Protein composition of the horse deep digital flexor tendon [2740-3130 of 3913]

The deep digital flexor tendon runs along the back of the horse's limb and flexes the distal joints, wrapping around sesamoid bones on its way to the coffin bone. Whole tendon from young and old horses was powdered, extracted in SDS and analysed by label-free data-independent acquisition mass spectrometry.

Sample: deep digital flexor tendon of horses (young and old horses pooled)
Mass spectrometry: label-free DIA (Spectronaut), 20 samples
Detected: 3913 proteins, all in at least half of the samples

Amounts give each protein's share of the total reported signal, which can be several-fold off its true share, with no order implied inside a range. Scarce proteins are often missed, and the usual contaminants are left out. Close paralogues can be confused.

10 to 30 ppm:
Gene	Protein id	Protein name
A0A9L0TVP2	A0A9L0TVP2	Proteasome activator complex subunit 3
ABCC1	A0A3Q2GVS7	Multidrug resistance-associated protein 1
ABLIM2	F6XBH8	Actin binding LIM protein family member 2
ABRAXAS2	A0A3Q2H0Z7	Abraxas 2, BRISC complex subunit
ACE	F6ZSR4	Angiotensin-converting enzyme
ACSL4	A0A5F5PV09	long-chain-fatty-acid--CoA ligase
ADAMTSL5	A0A9L0S6H9	ADAMTS like 5
ADGRG2	A0A5F5PG86	Adhesion G protein-coupled receptor G2
ADISSP	A0A5F5PKP4	Adipose-secreted signaling protein
AFAP1L2	A0A3Q2HBW2	Actin filament associated protein 1 like 2
AFDN	A0A3Q2L1F7	Afadin, adherens junction formation factor
AHSP	F6RTV5	Alpha hemoglobin stabilizing protein
AKT2	F6RGP1	non-specific serine/threonine protein kinase
ALOX12	F6X3M3	Arachidonate 12-lipoxygenase, 12S type
ANKRD13A	A0A9L0QWM1	Ankyrin repeat domain 13A
APPL2	A0A9L0S5X1	Adaptor protein, phosphotyrosine interacting with PH domain and leucine zipper 2
ARHGAP6	A0A3Q2HX19	Rho GTPase activating protein 6
ARHGEF1	A0A3Q2GZS0	Rho guanine nucleotide exchange factor 1
ARHGEF12	A0A3Q2IJG3	Rho guanine nucleotide exchange factor 12
ARHGEF17	A0A9L0TFZ2	Rho guanine nucleotide exchange factor 17
ARIH1	A0A3Q2KV13	RBR-type E3 ubiquitin transferase
ARL15	A0A9L0SE54	ADP ribosylation factor like GTPase 15
ARMT1	F6UY34	Sugar phosphate phosphatase
ARRB2	A0A9L0RRW3	Beta-arrestin-2
ARSB	A0A5F5PI48	Arylsulfatase B
ATAD3A	A0A9L0RU17	ATPase family AAA domain containing 3A
ATG7	A0A3Q2LU36	Ubiquitin-like modifier-activating enzyme ATG7
ATP6V1A	F6YBT5	H(+)-transporting two-sector ATPase
ATP6V1C1	A0A3Q2LDY4	V-type proton ATPase subunit C
ATP6V1D	A0A9L0S1U8	V-type proton ATPase subunit D
ATRN	A0A5F5PZX4	Attractin
BABAM2	F6STU2	BRISC and BRCA1-A complex member 2
BCAP31	A0A3Q2HD05	B-cell receptor-associated protein
BET1	A0A9L0T5E2	Bet1 golgi vesicular membrane trafficking protein
BRCC3	F6YDI4	Lys-63-specific deubiquitinase
BRD3	F6YSU4	Bromodomain containing 3
C11H17orf58	A0A9L0SKZ5	Chromosome 11 C17orf58 homolog
C1H1orf198	A0A3Q2H0V4	Chromosome 1 C1orf198 homolog
C7H11orf58	A0A9L0S6U3	Small acidic protein
CA3	P07450	Carbonic anhydrase 3
CAB39	A0A9L0R8V1	Calcium binding protein 39
CALHM5	F6U6K7	Calcium homeostasis modulator family member 5
CALHM6	A0A9L0TU96	Calcium homeostasis modulator family member 6
CAP2	A0A3Q2GT36	Adenylyl cyclase-associated protein
CAPS	A0A9L0RI54	EF-hand domain-containing protein
CASP14	A0A9L0SSA5	Caspase 14
CASP3	F7A730	Caspase-3
CCDC124	A0A9L0RI33	Coiled-coil domain containing 124
CCDC80	A0A9L0R697	Coiled-coil domain-containing protein 80
CCDC97	A0A9L0SJA5	Coiled-coil domain containing 97
CCNY	A0A9L0SF12	Cyclin Y
CCZ1	F7AJ87	Vacuolar fusion protein CCZ1 homolog
CD276	A0A9L0SYT2	CD276 molecule
CD38	F6T4L9	ADP-ribosyl cyclase/cyclic ADP-ribose hydrolase 1
CDC42EP4	F6U0W5	CDC42 effector protein 4
CDK4	A0A9L0T4I0	Cyclin-dependent kinase 4
CELF2	F7BVK9	CUGBP Elav-like family member 2
CERS2	F7AMZ3	Ceramide synthase 2
CHMP5	A0A5F5PNR8	Charged multivesicular body protein 5
CHORDC1	F6XZX6	Cysteine and histidine-rich domain-containing protein 1
CHRDL1	A0A3Q2HVC3	Chordin like 1
CKAP5	F6YL89	Cytoskeleton associated protein 5
CLDND1	A0A9L0SMY3	Claudin domain containing 1
CLIC5	A0A3Q2I8W6	Chloride intracellular channel protein
CLIP1	A0A3Q2HLV0	CAP-Gly domain containing linker protein 1
CMPK2	F6PQ62	Cytidine/uridine monophosphate kinase 2
CMTM3	A0A9L0RVZ1	CKLF like MARVEL transmembrane domain containing 3
CNPY3	F7CNK7	Protein canopy homolog 3
COA3	A0A9L0TGJ7	Cytochrome c oxidase assembly factor 3
COL8A1	A0A9L0R2P1	Collagen type VIII alpha 1 chain
COMMD10	A0A3Q2H4G3	COMM domain containing 10
COMMD2	F6W7S1	COMM domain containing 2
COMMD3	F6R682	COMM domain-containing protein 3
COMMD6	F6YTA7	COMM domain-containing protein 6
COMMD9	F7BUZ5	COMM domain containing 9
COPS7A	A0A9L0TN78	COP9 signalosome subunit 7A
COQ7	F6YA13	Coenzyme Q7, hydroxylase
COQ8B	A0A9L0R3I6	Coenzyme Q8B
COQ9	A0A9L0R204	Ubiquinone biosynthesis protein
CORO2B	F7DGI7	Coronin
COX4I2	F7DTN7	Cytochrome c oxidase subunit 4
COX7A1	F7AKP1	Cytochrome c oxidase subunit 7A1, mitochondrial
CRAT	A0A3Q2HMG4	Carnitine O-acetyltransferase
CTSF	A0A9L0SKF5	Cathepsin F
CUL1	A0A9L0RG66	Cullin 1
CUL4B	A0A9L0RE81	Cullin 4B
CYB5R1	A0A9L0RD91	Cytochrome b5 reductase 1
DBT	A0A3Q2I278	Dihydrolipoamide acetyltransferase component of pyruvate dehydrogenase complex
DCAF7	A0A5F5PQY6	DDB1 and CUL4 associated factor 7
DCTN5	A0A5F5PUS6	Dynactin subunit 5
DCUN1D1	F6Q8L6	DCN1-like protein
DCXR	F6ZAZ2	L-xylulose reductase
DDX23	F6YGK9	RNA helicase
DENND4C	F7D7K2	DENN domain containing 4C
DEPTOR	F6S6A9	DEP domain containing MTOR interacting protein
DERA	A0A3Q2HI48	deoxyribose-phosphate aldolase
DHCR7	F6TQP5	7-dehydrocholesterol reductase
DHFR	A0A9L0SH18	Dihydrofolate reductase
DHRS7B	A0A9L0SWW1	Dehydrogenase/reductase SDR family member 7B
DIAPH1	F6Y6I7	Diaphanous related formin 1
DOCK1	A0A9L0SV78	Dedicator of cytokinesis 1
DOCK11	F6PUI6	Dedicator of cytokinesis 11
DPP7	F6YP32	Dipeptidyl peptidase 7
DTD1	A0A9L0T132	D-aminoacyl-tRNA deacylase
ECM2	A0A9L0T2T3	Extracellular matrix protein 2
EDC4	F7BBD9	Enhancer of mRNA-decapping protein 4
EFR3A	A0A3Q2GU27	EFR3 homolog A
EIF2B4	A0A9L0SF13	Translation initiation factor eIF-2B subunit delta
EIF4G2	A0A3Q2GWH5	Eukaryotic translation initiation factor 4 gamma 2
EMC1	F6U072	ER membrane protein complex subunit 1
ENAH	A0A3Q2KVA7	ENAH actin regulator
ENG	A0A3Q2HJG4	Endoglin
ENPP6	F7B9I7	glycerophosphocholine cholinephosphodiesterase
Eqca-DQA1	F6YG75	MHC class II antigen
ERLEC1	F6Q5V6	Endoplasmic reticulum lectin
EXOSC3	A0A3Q2H9D7	Ribosomal RNA-processing protein 40
EXOSC9	F6RLU8	Exosome complex component RRP45
FAF2	F6R8G3	Fas associated factor family member 2
FAM151B	F7AQM1	Family with sequence similarity 151 member B
FAM98A	F6Z4V6	Family with sequence similarity 98 member A
FBXO22	F7A351	FIST C-domain domain-containing protein
FCHO2	A0A3Q2H584	F-BAR domain only protein 2
FHL5	A0A9L0RGE2	Four and a half LIM domains protein 5
GAA	F6W5W1	Lysosomal alpha-glucosidase
GABPA	F7B0D2	GA binding protein transcription factor subunit alpha
GALNT16	A0A3Q2LC78	Polypeptide N-acetylgalactosaminyltransferase
GAR1	F7BNM9	H/ACA ribonucleoprotein complex subunit
GAS6	A0A9L0SHI4	Vitamin K-dependent protein S
GATD1	A0A9L0TLA7	Glutamine amidotransferase-like class 1 domain-containing protein 1
GIT1	F6YK68	GIT ArfGAP 1
GMPPA	F7BEM5	Mannose-1-phosphate guanyltransferase alpha
GMPR2	A0A5F5PLT3	GMP reductase
GNG5	A0A9L0SLU1	Guanine nucleotide-binding protein subunit gamma
GOLM1	A0A9L0R3F3	Golgi membrane protein 1
GOLM2	A0A5F5PZI1	Protein GOLM2
GPX7	F6TY38	Glutathione peroxidase
GSK3B	F6SA86	Glycogen synthase kinase-3 beta
GTF2F2	F6YJV0	General transcription factor IIF subunit 2
GUCY1B1	F6WH64	Guanylate cyclase soluble subunit beta-1
H6PD	F6UHB1	Hexose-6-phosphate dehydrogenase/glucose 1-dehydrogenase
HACD3	A0A9L0STY7	Very-long-chain (3R)-3-hydroxyacyl-CoA dehydratase
HBS1L	A0A9L0RHR0	HBS1-like protein
HDHD2	F6PRF1	Haloacid dehalogenase-like hydrolase domain-containing protein 2
HMGN1	A0A9L0S4V0	High mobility group nucleosome binding domain 1
HNRNPLL	A0A9L0RA12	Heteroous nuclear ribonucleoprotein L like
HPF1	A0A9L0RUK7	Histone PARylation factor 1
HSD11B1	A0A9L0T8P6	11-beta-hydroxysteroid dehydrogenase 1
HSD17B8	A0A5F5PX36	Hydroxysteroid 17-beta dehydrogenase 8
IAH1	A0A9L0SME8	Isoamyl acetate-hydrolyzing esterase 1 homolog
IARS2	A0A3Q2I7V9	isoleucine--tRNA ligase
ICOSLG	A0A9L0TUF8	Ig-like domain-containing protein
IDS	A0A3Q2I943	Iduronate 2-sulfatase
IGFBP5	F7ALY5	Insulin-like growth factor-binding protein 5
IKBIP	A0A3Q2LIQ6	IKBKB interacting protein
IL20RB	A0A5F5PPH3	Interleukin 20 receptor subunit beta
IL6ST	A0A3Q2KQU3	Interleukin 6 cytokine family signal transducer
INF2	F6UX87	Inverted formin 2
IPO4	F6Q4X9	Importin 4
IRF2BP2	F6VPN9	Interferon regulatory factor 2 binding protein 2
IRF3	F7CTT2	Interferon regulatory factor 3
ITGA2	A0A9L0RY85	Integrin subunit alpha 2
ITGB2	A0A5F5PT22	Integrin beta
ITSN2	F6ZBZ3	Intersectin 2
KANK3	F6ZW74	KN motif and ankyrin repeat domains 3
LAGE3	A0A3Q2HA32	L antigen family member 3
LDB3	A0A5F5Q0G6	LIM domain binding 3
LGMN	A0A5F5PT09	Legumain
LIG3	A0A9L0S340	DNA ligase
LOC100050322	F7DZD2	Glutathione S-transferase theta-1
LOC100054688	A0A9L0RKU6	Xanthine dehydrogenase/oxidase
LOC100062369	F7CZS1	Enoyl reductase (ER) domain-containing protein
LOC100146833	F6W6W9	aldehyde oxidase
LOC111771128	A0A3Q2L326	PH domain-containing protein
LOC111772174	A0A3Q2HWM0	Uncharacterized protein
LRRC40	F7CGH2	Leucine rich repeat containing 40
LSM14A	A0A9L0SJ83	LSM14A mRNA processing body assembly factor
LYRM4	A0A9L0QX90	Complex 1 LYR protein domain-containing protein
MAP2K6	A0A9L0SV87	mitogen-activated protein kinase kinase
MAPKAPK2	F6X3P7	MAPK activated protein kinase 2
MCCC1	A0A9L0SWU5	Methylcrotonyl-CoA carboxylase subunit 1
MCEE	A0A9L0R373	Methylmalonyl-CoA epimerase
MEOX1	F7AC26	Homeobox protein MOX-1
METAP2	A0A3Q2HPK6	Methionine aminopeptidase 2
MRE11	A0A9L0S820	Double-strand break repair protein
MSI2	A0A3Q2GYB0	Musashi RNA binding protein 2
MTREX	A0A9L0R1K3	Mtr4 exosome RNA helicase
MYD88	F6TAV5	Myeloid differentiation primary response protein MyD88
MYEF2	F7BLY9	Myelin expression factor 2
MYG1	A0A3Q2HYW2	MYG1 exonuclease
MYH7	Q8MJU9	Myosin-7
NAA15	F7CDI5	N-alpha-acetyltransferase 15, NatA auxiliary subunit
NAALADL2	A0A9L0SD28	N-acetylated alpha-linked acidic dipeptidase like 2
NCF2	F6T8Y6	Neutrophil cytosolic factor 2
NCK2	A0A3Q2H3S9	Cytoplasmic protein
NCLN	A0A3Q2HMW2	Nicalin
NDRG3	A0A3Q2HDM2	Protein NDRG3
NEBL	F7CK56	Nebulette
NECAP1	A0A3Q2I2F3	Adaptin ear-binding coat-associated protein 1
NECTIN1	A0A9L0TJZ5	Nectin cell adhesion molecule 1
NEDD4	A0A9L0T4M0	HECT-type E3 ubiquitin transferase
NELFCD	A0A9L0TKH0	Negative elongation factor complex member C/D
NFIA	A0A3Q2I5H4	Nuclear factor 1
NIT1	A0A3Q2I737	Nitrilase 1
NOP56	F6Q8M6	Nucleolar protein 56
NQO2	A0A9L0RDR6	N-ribosyldihydronicotinamide:quinone reductase 2
NR3C1	F6WPN5	Glucocorticoid receptor
NSDHL	F6V9H5	NAD(P) dependent steroid dehydrogenase-like
NSUN2	F6X1V6	tRNA (cytosine(34)-C(5))-methyltransferase
NT5C2	A0A3Q2HJ75	5'-nucleotidase, cytosolic II
NT5DC2	A0A3Q2ICF7	5'-nucleotidase domain containing 2
NTPCR	F6W380	Nucleoside-triphosphatase, cancer-related
NUDCD1	A0A3Q2HHF9	NudC domain-containing protein 1
NUP107	A0A9L0S2W9	Nuclear pore complex protein
NUP153	A0A5F5PZ34	Nucleoporin 153
NUP35	A0A9L0RDJ3	Nucleoporin NUP53
NUP43	F7ABD6	Nucleoporin 43
NUP62	A0A9L0TKC2	Nucleoporin 62
NUP98	F6VXK5	Nuclear pore complex protein Nup98-Nup96
OAF	F6TA04	Out at first protein homolog
OARD1	A0A9L0RZZ0	O-acyl-ADP-ribose deacylase 1
OAS1	A0A9L0SI36	2'-5' oligoadenylate synthase
OAS2	F7DSP6	2'-5' oligoadenylate synthase
OPA1	A0A9L0RBX1	Dynamin-like 120 kDa protein, mitochondrial
OSGEP	A0A9L0SPP9	N(6)-L-threonylcarbamoyladenine synthase
OTOR	F7AH43	Otoraplin
PALMD	A0A9L0R5U9	Palmdelphin
PCDHGC5	A0A5F5PZ67	Protocadherin gamma subfamily C, 5
PDCL3	F6TSD6	Phosducin-like protein 3
PDGFRA	F7A2X2	Platelet-derived growth factor receptor alpha
PDHX	A0A9L0SU38	Dihydrolipoamide acetyltransferase component of pyruvate dehydrogenase complex
PEX14	A0A9L0R688	Peroxisomal membrane protein PEX14
PGM3	A0A9L0RJ03	Phosphoacetylglucosamine mutase
PI16	F6QXQ3	Peptidase inhibitor 16
PI4KA	A0A3Q2H786	1-phosphatidylinositol 4-kinase
PIP4P1	A0A9L0RJW9	Phosphatidylinositol-4,5-bisphosphate 4-phosphatase
PITPNA	F6ZW92	Phosphatidylinositol transfer protein alpha isoform
PLCB1	F6T8C1	1-phosphatidylinositol 4,5-bisphosphate phosphodiesterase
PLEKHO2	A0A3Q2I1Y0	Pleckstrin homology domain containing O2
PLIN4	A0A3Q2LFC7	Perilipin 4
PLOD1	F6V2X7	Procollagen-lysine,2-oxoglutarate 5-dioxygenase 1
PLOD3	F7B3H1	procollagen-lysine 5-dioxygenase
PNPO	A0A9L0T9S0	pyridoxal 5'-phosphate synthase
POFUT2	A0A3Q2KSB0	GDP-fucose protein O-fucosyltransferase 2
POLDIP2	A0A3Q2KLL8	DNA polymerase delta interacting protein 2
POLR2E	A0A9L0TR18	RNA polymerase II, I and III subunit E
POLR2G	F6RG40	DNA-directed RNA polymerase subunit
POLR2H	F7AS10	DNA-directed RNA polymerases I, II, and III subunit RPABC3
PON2	F6R1T9	Paraoxonase
PPIC	A0A9L0RY15	Peptidyl-prolyl cis-trans isomerase
PPIF	A0A9L0R960	Peptidyl-prolyl cis-trans isomerase
PPP1R12C	A0A9L0SBF6	Protein phosphatase 1 regulatory subunit
PPP6C	F6VRC2	Serine/threonine-protein phosphatase
PRKCA	F6W6Q5	Protein kinase C
PRPF31	F6T5B7	U4/U6 small nuclear ribonucleoprotein Prp31
PRPF4	A0A3Q2HR67	Pre-mRNA processing factor 4
PRPSAP1	A0A9L0TIU7	Phosphoribosyl pyrophosphate synthetase associated protein 1
PTBP2	A0A9L0SXZ9	Polypyrimidine tract binding protein 2
PTGES2	F6YH64	Prostaglandin E synthase 2
PTGS1	F7BQR7	Prostaglandin G/H synthase 1
PTK7	A0A9L0RW16	Protein tyrosine kinase 7 (inactive)
PTPN9	A0A5F5PYA3	Protein tyrosine phosphatase non-receptor type 9
PUS1	F7E3A6	Pseudouridine synthase 1
PYM1	A0A9L0SSN5	PYM homolog 1, exon junction complex associated factor
QTRT1	A0A9L0T223	Queuine tRNA-ribosyltransferase catalytic subunit 1
RAB27A	F6SEK7	Ras-related protein Rab-27A
RAB27B	A0A9L0RNJ4	small monomeric GTPase
RAB32	A0A9L0T0G3	Ras-related protein Rab
RAB35	A0A9L0SEM2	RAB35, member RAS onco family
RAB3GAP2	F7DAH6	RAB3 GTPase activating non-catalytic protein subunit 2
RAB4B	A0A9L0STB9	RAB4B, member RAS oncogene family
RAB9A	F6QIK1	RAB9A, member RAS onco family
RABGGTA	F6WEB8	Geranylgeranyl transferase type-2 subunit alpha
RAD50	F7AR56	RAD50 double strand break repair protein
RANBP2	F6RGL2	RAN binding protein 2
RANBP6	A0A9L0RIA1	RAN binding protein 6
RASIP1	F6UC01	Ras interacting protein 1
RBKS	A0A9L0RSP9	Ribokinase
RBM12	F6WKN7	RNA binding motif protein 12
RBM25	A0A9L0QZD1	RNA binding motif protein 25
RBM39	F7AKJ4	RNA binding motif protein 39
RCC1	A0A9L0RMM9	Regulator of chromosome condensation 1
RCC2	A0A3Q2GWN1	Regulator of chromosome condensation 2
RDH11	A0A5F5Q0A4	NADP-retinol dehydrogenase
REELD1	A0A9L0TNH3	Reeler domain containing 1
REEP3	A0A5F5PGN8	Receptor expression-enhancing protein
RENBP	F7B0V7	N-acylglucosamine 2-epimerase
RFTN2	F6WFU4	Raftlin family member 2
RGCC	A0A9L0T3C2	Regulator of cell cycle
RIMOC1	A0A3Q2HWU9	RAB7A interacting MON1-CCZ1 complex subunit 1
RNF2	F7DSH8	E3 ubiquitin-protein ligase RING2
RPL37A	A0A9L0S029	60S ribosomal protein L37a
RPS24	A0A9L0TTA4	40S ribosomal protein S24
RTN1	A0A9L0THI0	Reticulon
RUFY1	A0A9L0SXY9	RUN and FYVE domain containing 1
S100A16	F7C5Z7	Protein S100
S100A8	A0A9L0R7M6	EF-hand domain-containing protein
S100A9	A0A9L0SP56	Protein S100-A9
SCAMP1	A0A9L0TCJ8	Secretory carrier-associated membrane protein
SCAMP2	A0A9L0RBN2	Secretory carrier-associated membrane protein
SCARA3	F7AR72	Scavenger receptor class A member 3
SCARA5	F6ZYP7	Scavenger receptor class A member 5
SDR39U1	A0A9L0S8Y2	Short chain dehydrogenase/reductase family 39U member 1
SEC24A	F6SQ27	SEC24 homolog A, COPII coat complex component
SEC63	A0A3Q2GWQ7	SEC63 homolog, protein translocation regulator
SERPINA7	F6ZRF6	Thyroxine-binding globulin
SF3A2	A0A3Q2H3Z3	Splicing factor 3a subunit 2
SF3B5	F6QIH9	Splicing factor 3B subunit 5
SGCD	A0A9L0SX99	Sarcoglycan delta
SH3D19	A0A5F5PPT2	SH3 domain containing 19
SIN3A	F6QA97	SIN3 transcription regulator family member A
SLC16A1	A0A3Q2HUY7	Monocarboxylate transporter 1
SLC25A10	F6WAP2	Solute carrier family 25 member 10
SLC25A20	F7DCX4	Solute carrier family 25 member 20
SLC25A6	F7BIR2	ADP/ATP translocase
SLC27A4	A0A9L0RBB4	long-chain-fatty-acid--CoA ligase
SLC35A1	F7CRX2	Solute carrier family 35 member A1
SLC66A3	A0A9L0T391	Solute carrier family 66 member 3
SLC7A2	A0A9L0T6G9	Solute carrier family 7 member 2
SMCHD1	A0A3Q2H025	Structural maintenance of chromosomes flexible hinge domain containing 1
SMOC2	A0A9L0SNT1	SPARC related modular calcium binding 2
SMPDL3B	A0A9L0T0B4	Sphingomyelin phosphodiesterase acid like 3B
SMYD5	A0A3Q2KY45	Histone-lysine N-trimethyltransferase SMYD5
SNAPIN	A0A9L0TTL9	Biogenesis of lysosome-related organelles complex 1 subunit 7
SNRPB2	F7AAY0	Small nuclear ribonucleoprotein polypeptide B2
SNX15	A0A9L0TJH4	Sorting nexin 15
SP3	F6ZZ14	Sp3 transcription factor
SPARC	F7APH4	SPARC
SRP14	A0A3Q2ICP6	Signal recognition particle 14 kDa protein
SRP72	A0A5F5Q168	Signal recognition particle subunit SRP72
SRRM2	A0A5F5PZI8	Serine/arginine repetitive matrix 2
SSBP1	F6RJN1	Single-stranded DNA-binding protein
STAG1	A0A3Q2IDW0	Cohesin subunit SA
STEAP2	A0A9L0RI04	STEAP2 metalloreductase
STK3	A0A9L0RP65	Serine/threonine-protein kinase 3
STK4	A0A3Q2L095	Serine/threonine-protein kinase 4
STRN	A0A3Q2H6U2	Striatin
SUGT1	A0A9L0S3F5	SGT1 homolog, MIS12 kinetochore complex assembly cochaperone
SULT1B1	F6XDC8	Sulfotransferase
SUOX	F6UC66	sulfite oxidase
SYNE1	F6RHE9	Spectrin repeat containing nuclear envelope protein 1
TANGO2	H9GZU4	Transport and golgi organization 2 homolog
TAP1	F6TVN9	ABC-type antigen peptide transporter
TBC1D13	A0A9L0SZS8	TBC1 domain family member 13
TBCA	A0A9L0SJ82	Tubulin-specific chaperone A
TBCD	A0A9L0T322	Tubulin-specific chaperone D
TBXAS1	A0A9L0T8T9	Thromboxane-A synthase
TCAF2	A0A3Q2I6Z8	Peptidase M60 domain-containing protein
TCERG1	A0A3Q2L4S0	Transcription elongation regulator 1
TFRC	Q2V905	Transferrin receptor protein 1
TGFBR2	A0A9L0T0Z7	TGF-beta receptor type-2
TGOLN2	A0A3Q2KP35	Trans-golgi network protein 2
TIGD5	A0A9L0TCD0	Tigger transposable element derived 5
TIMM22	F6Y1N3	Mitochondrial import inner membrane translocase subunit TIM22
TIMP1	O02722	Metalloproteinase inhibitor 1
TIPRL	A0A9L0TIR0	TIP41-like protein
TM2D3	F6ZK40	TM2 domain-containing protein 3
TMEM245	A0A5F5PYS3	Transmembrane protein 245
TMEM263	A0A3Q2L1K0	Transmembrane protein 263
TMEM30A	A0A3Q2GZD1	Cell cycle control protein 50A
TMX2	F7DNF2	Thioredoxin-related transmembrane protein 2
TNFSF13	A0A3Q2HZM9	TNF superfamily member 13
TNPO2	F7D587	Transportin 2
TRAP1	A0A9L0RFV7	TNF receptor associated protein 1
TRIP6	A0A9L0SGS8	Thyroid hormone receptor interactor 6
TRIQK	A0A3Q2HHL9	Triple QxxK/R motif-containing protein
TSFM	A0A9L0RM92	Elongation factor Ts, mitochondrial
TTC1	F7E2T3	Tetratricopeptide repeat domain 1
TXLNA	F6VUK6	Taxilin alpha
TXN2	A0A3Q2KVW9	Thioredoxin 2
TXNIP	A0A3Q2GWA2	Thioredoxin-interacting protein
U2SURP	F6VVF0	U2 snRNP associated SURP domain containing
UBE2Z	F6U401	Ubiquitin-conjugating enzyme E2 Z
UBR4	A0A3Q2GTB7	Ubiquitin protein ligase E3 component n-recognin 4
UBXN6	A0A9L0T903	UBX domain protein 6
USP39	A0A3Q2KZ68	ubiquitinyl hydrolase 1
USP4	F6UHT1	Ubiquitin carboxyl-terminal hydrolase
USP47	F6TFK4	Ubiquitin carboxyl-terminal hydrolase 47
VPS13C	A0A3Q2H6G4	Vacuolar protein sorting 13 homolog C
VPS16	A0A9L0SCE4	Vacuolar protein sorting-associated protein 16 homolog
VPS26C	F7CJJ6	VPS26 endosomal protein sorting factor C
VPS33A	F6XZM7	Vacuolar protein sorting-associated protein 33A
VPS4A	A0A3Q2HUA3	vesicle-fusing ATPase
WASHC5	A0A5F5Q3F6	WASH complex subunit 5
WNK1	A0A3Q2ID61	non-specific serine/threonine protein kinase
XPOT	A0A9L0S6G3	Exportin-T
YAP1	F6T8H1	Yes1 associated transcriptional regulator
YTHDF3	A0A3Q2GXB8	YTH domain-containing family protein
ZC3HAV1L	A0A9L0RXG6	Zinc finger CCCH-type containing, antiviral 1 like
ZFAND2B	A0A3Q2LGQ7	Zinc finger AN1-type containing 2B
ZFYVE21	A0A5F5PS08	Zinc finger FYVE-type containing 21
ZMPSTE24	F6WEU3	CAAX prenyl protease